# AP3M2 (AP-3 complex subunit mu-2), Sus scrofa [A0A5G2R533]

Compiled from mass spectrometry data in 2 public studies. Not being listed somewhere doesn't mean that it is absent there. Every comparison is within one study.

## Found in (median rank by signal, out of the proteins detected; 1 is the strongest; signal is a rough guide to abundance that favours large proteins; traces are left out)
- caudate nucleus	no. 1100 of 5100 (1 study)
- cerebral cortex	no. 1200 of 4600 (1 study)
- pituitary gland	no. 1500 of 6400 (1 study)